# Mus musculus Enah (Protein enabled homolog) (entries 1 to 170 of 341)

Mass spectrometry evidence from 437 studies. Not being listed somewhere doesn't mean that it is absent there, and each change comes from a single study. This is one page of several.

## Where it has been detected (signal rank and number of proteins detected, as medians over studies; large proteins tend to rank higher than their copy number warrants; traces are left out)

• thoracic aorta [rank 360 of 4400 (2 studies, 310 to 410)]
• superior mesenteric artery [rank 440 of 2400 (1 study)]
• aorta [rank 470 of 2800 (6 studies, 290 to 740)]
• embryo head [rank 800 of 7400 (1 study)]
• mast cells [rank 780 of 6600 (1 study)]
• thalamus [rank 920 of 8800 (1 study)]
• gastruloids [rank 700 of 5000 (1 study)]
• induced regulatory T cells [rank 640 of 3800 (1 study)]
• somites [rank 980 of 7500 (1 study)]
• anterior presomitic mesoderm [rank 990 of 7500 (1 study)]
• pluripotent stem cells [rank 970 of 7000 (1 study)]
• posterior presomitic mesoderm [rank 1000 of 7400 (1 study)]
• CGR8 cells [rank 970 of 6000 (1 study)]
• mIMCD-3 cells [rank 890 of 5100 (2 studies, 480 to 1300)]
• aortic arch [rank 580 of 1900 (2 studies, 490 to 660)]
• MPC3 cells [rank 670 of 2500 (1 study)]
• embryonic cerebral cortex [rank 1100 of 6200 (2 studies, 780 to 1300)]
• cochlea [rank 480 of 1300 (1 study)]
• cortical neurons (Mus musculus with West Nile virus) [rank 960 of 4800 (1 study)]
• embryonic stem cells [rank 1000 of 4900 (26 studies, middle half 660 to 1200)]
• cancer-associated fibroblasts [rank 1100 of 5500 (1 study)]
• NIH-3T3 cells [rank 1100 of 5700 (3 studies, 1100 to 2700)]
• cortical thymic epithelial cells [rank 790 of 2900 (1 study)]
• B16 cells [rank 1100 of 5600 (1 study)]
• pancreatic cancer organoids [rank 1100 of 5100 (1 study)]
• aortic root [rank 770 of 2400 (1 study)]
• blastocyst [rank 1100 of 4400 (3 studies, 730 to 1600)]
• lung fibroblasts [rank 1300 of 7100 (1 study)]
• head [rank 1200 of 5800 (1 study)]
• hippocampal graft (Homo sapiens with Mus musculus) [rank 1500 of 7600 (1 study)]
• neocortex [rank 1200 of 5100 (1 study)]
• retinal progenitor cells [rank 1200 of 4700 (1 study)]
• glomeruli [rank 1700 of 9700 (1 study)]
• podocytes [rank 1300 of 5500 (2 studies, 680 to 2000)]
• tenocytes [rank 1400 of 6200 (1 study)]
• MEF cells [rank 1300 of 5100 (1 study)]
• tail tendon [rank 880 of 2300 (1 study)]
• spinal cord neural stem cells [rank 1400 of 5400 (1 study)]
• midbrain [rank 1400 of 5100 (1 study)]
• pancreatic epithelial cells [rank 1400 of 5400 (1 study)]
• cortical neurons [rank 1500 of 5800 (6 studies, 980 to 2800)]
• small cell lung cancer cells [rank 1500 of 5700 (1 study)]
• neural stem cells [rank 1300 of 4000 (3 studies, 990 to 1700)]
• cardiac outflow tract [rank 1600 of 6200 (1 study)]
• forebrain [rank 1700 of 7600 (1 study)]
• ovary [rank 1700 of 6900 (2 studies, 1500 to 1800)]
• kidney glomerulus [rank 2000 of 8800 (1 study)]
• paw skin [rank 1800 of 6900 (2 studies, 1600 to 1900)]
• mesangial cells [rank 1300 of 3500 (1 study)]
• kidney medullary cells [rank 1400 of 4200 (1 study)]
• embryo [rank 1600 of 5700 (1 study)]
• small mesenteric artery [rank 720 of 1100 (1 study)]
• neuroblastoma tumor [rank 2000 of 8200 (2 studies, 1500 to 2500)]
• neural progenitor cells [rank 1500 of 4600 (2 studies, 1400 to 1600)]
• alveolar type 2 cells [rank 1400 of 3700 (1 study)]
• Neuro-2a cells [rank 1900 of 6900 (3 studies, 1700 to 2300)]
• cerebellum [rank 1700 of 5700 (8 studies, middle half 1200 to 1900)]
• fibroblasts [rank 1800 of 6400 (2 studies)]
• GT1-7 cells [rank 1400 of 3700 (1 study)]
• MutuDC cells [rank 1800 of 6400 (1 study)]
• renal proximal tubule cells [rank 1000 of 2000 (1 study)]
• cultured hippocampal neurons [rank 1500 of 4400 (1 study)]
• embryonic fibroblasts [rank 1900 of 6400 (21 studies, middle half 1700 to 2300)]
• stomach [rank 2100 of 7700 (3 studies, 1800 to 3000)]
• hypothalamus [rank 1900 of 6300 (6 studies, 1600 to 1900)]
• muscle stem cells [rank 1800 of 5900 (2 studies, 390 to 3300)]
• primary myoblasts [rank 1900 of 6000 (1 study)]
• Ba/F3 cells [rank 1700 of 4900 (3 studies, 1600 to 1900)]
• skin fibroblasts [rank 1800 of 5400 (1 study)]
• hippocampus [rank 1600 of 4300 (36 studies, middle half 1500 to 2200)]
• spinal cord stem cell cultures [rank 1800 of 4900 (1 study)]
• reprogrammed hepatocytes [rank 1600 of 3800 (1 study)]
• LM3 cells [rank 1900 of 5800 (1 study)]
• inhibitory forebrain neurons [rank 1600 of 3800 (1 study)]
• cortical astrocytes [rank 2100 of 6500 (1 study)]
• pancreatic cancer cells [rank 2200 of 7100 (1 study)]
• testis [rank 2000 of 5500 (8 studies, middle half 1900 to 2500)]
• spermatogonia [rank 2000 of 5900 (2 studies, 1700 to 2400)]
• sperm [rank 1700 of 4200 (3 studies, 1600 to 2600)]
• frontal cortex [rank 2000 of 5400 (2 studies, 1800 to 2100)]
• forepaw [rank 1600 of 3500 (1 study)]
• spermatocytes [rank 2300 of 7000 (1 study)]
• iKras PDAC cells [rank 1900 of 5100 (1 study)]
• NSC-34 cells [rank 2200 of 6300 (1 study)]
• sciatic nerve [rank 2200 of 6400 (5 studies, 1500 to 3400)]
• lung tumor [rank 2000 of 5000 (2 studies, 1200 to 2800)]
• cortico-hippocampal neurons [rank 1700 of 3800 (1 study)]
• cerebral cortex [rank 2000 of 5000 (13 studies, middle half 1700 to 2500)]
• ventral tegmental area [rank 1600 of 3200 (1 study)]
• skeletal muscle [rank 2000 of 5100 (4 studies, 1900 to 4900)]
• hippocampal neurons [rank 2400 of 7300 (2 studies, 2300 to 2600)]
• olfactory bulb [rank 2000 of 4800 (2 studies, 1800 to 2100)]
• round spermatids [rank 2200 of 6100 (2 studies, 1800 to 2700)]
• striatum [rank 2200 of 5700 (7 studies, 1600 to 3000)]
• T-cell blasts [rank 1900 of 4100 (1 study)]
• right atrium [rank 2200 of 5500 (2 studies, 1600 to 2700)]
• colon [rank 2000 of 4800 (7 studies, 1700 to 3400)]
• heart left ventricle [rank 1900 of 4200 (3 studies, 1800 to 2300)]
• lens [rank 1600 of 3100 (2 studies, 1400 to 1800)]
• lung [rank 2400 of 6300 (13 studies, middle half 1800 to 2700)]
• brain [rank 2100 of 5100 (35 studies, middle half 1500 to 2400)]
• retina [rank 2300 of 5800 (7 studies, 700 to 2900)]
• small intestine [rank 2500 of 6900 (1 study)]
• intestine [rank 2600 of 7800 (2 studies, 1900 to 3300)]
• diaphragm [rank 2400 of 6100 (1 study)]
• peritoneal exudate cells [rank 2100 of 4700 (1 study)]
• dorsal root ganglion [rank 2700 of 7900 (3 studies, 2600 to 3000)]
• nucleus accumbens [rank 2200 of 5400 (1 study)]
• back skin [rank 1800 of 3600 (1 study)]
• heart infarct border zone [rank 1600 of 2900 (1 study)]
• circle of Willis [rank 1900 of 4000 (1 study)]
• spinal cord [rank 1800 of 3400 (4 studies, 1200 to 2300)]
• prefrontal cortex [rank 2300 of 5600 (4 studies, 1100 to 4000)]
• left atrium [rank 2300 of 5300 (2 studies, 2000 to 2600)]
• mixed forebrain culture [rank 1800 of 3300 (1 study)]
• LLC cells [rank 2300 of 5500 (1 study)]
• neural retina [rank 2500 of 6200 (2 studies, 2200 to 2900)]
• glomerulus [rank 2300 of 5100 (4 studies, 1700 to 2900)]
• cortical cultures [rank 1700 of 2700 (2 studies, 690 to 2600)]
• C2C12 myotubes [rank 2000 of 3700 (4 studies, 1300 to 2500)]
• lung adenocarcinoma cells [rank 2400 of 5500 (1 study)]
• heart [rank 2200 of 4400 (17 studies, middle half 2100 to 2600)]
• calvarial osteoblasts [rank 2300 of 4800 (1 study)]
• corpus callosum [rank 2400 of 5100 (2 studies, 2200 to 2600)]
• cortex [rank 2500 of 5400 (2 studies, 2400 to 2500)]
• left ventricle [rank 2300 of 4900 (4 studies, 2000 to 3100)]
• peritoneal mast cells [rank 2300 of 4700 (1 study)]
• pericytes [rank 2400 of 5000 (1 study)]
• cardiomyocytes [rank 2600 of 5800 (2 studies, 2200 to 2900)]
• granulosa cells [rank 2000 of 3200 (1 study)]
• jejunum [rank 3100 of 7600 (2 studies, 2800 to 3400)]
• pancreatic islets [rank 3000 of 7200 (4 studies, 2500 to 3700)]
• Pfa1 cells [rank 2300 of 4100 (1 study)]
• kidney [rank 2800 of 5900 (16 studies, middle half 2300 to 3100)]
• astrocytes [rank 3000 of 6800 (2 studies, 960 to 5000)]
• primary neurons [rank 3500 of 9200 (1 study)]
• cortical cultures (Mus musculus with Human alphaherpesvirus 1) [rank 2300 of 4100 (1 study)]
• morula [rank 2400 of 4300 (2 studies, 1400 to 3400)]
• muscle-tendon junction [rank 2200 of 3400 (1 study)]
• nucleus pulposus [rank 2500 of 4300 (1 study)]
• dentate gyrus [rank 2600 of 4700 (1 study)]
• right ventricle [rank 2700 of 4900 (3 studies, 2100 to 2700)]
• blood basophils [rank 2400 of 3700 (1 study)]
• colon (Mus musculus with Citrobacter rodentium) [rank 2700 of 4700 (1 study)]
• Th2 cells [rank 3300 of 7100 (1 study)]
• muscle [rank 2400 of 3500 (1 study)]
• cytotoxic T cells [rank 3200 of 6600 (5 studies, 2100 to 3500)]
• cortical GFP-negative cells [rank 2800 of 4700 (1 study)]
• large intestine [rank 3500 of 7300 (1 study)]
• mini-oocytes [rank 3200 of 6000 (1 study)]
• quadriceps muscle [rank 2600 of 4000 (1 study)]
• hippocampal CA pyramidal cell layer [rank 2500 of 3800 (1 study)]
• pancreas [rank 3600 of 7400 (2 studies, 3300 to 3900)]
• microglia [rank 3700 of 7800 (2 studies, 1600 to 5800)]
• epididymal white adipose tissue [rank 3300 of 6200 (3 studies, 2500 to 4000)]
• brain endothelial cells [rank 3000 of 4900 (4 studies, 2000 to 3900)]
• spleen [rank 3500 of 6800 (4 studies, 2400 to 5000)]
• MIN6 cells [rank 3900 of 8300 (1 study)]
• C2C12 cells [rank 3400 of 6100 (2 studies, 2200 to 4700)]
• blood myeloid cells [rank 3500 of 6000 (1 study)]
• adipose tissue [rank 3700 of 6500 (1 study)]
• liver [rank 4200 of 8500 (2 studies)]
• CD8+ T cells [rank 4000 of 7700 (3 studies, 2700 to 4600)]
• CD4+ T cells [rank 3600 of 6100 (3 studies, 2500 to 4000)]
• thymus [rank 4200 of 7900 (2 studies, 3800 to 4500)]
• kidney tubules [rank 3800 of 6600 (1 study)]
• MH22a cells [rank 3800 of 6300 (1 study)]
• B16-F10 cells [rank 4100 of 7400 (1 study)]
• cultured microglia [rank 4200 of 7000 (1 study)]
• T cells [rank 4700 of 7400 (1 study)]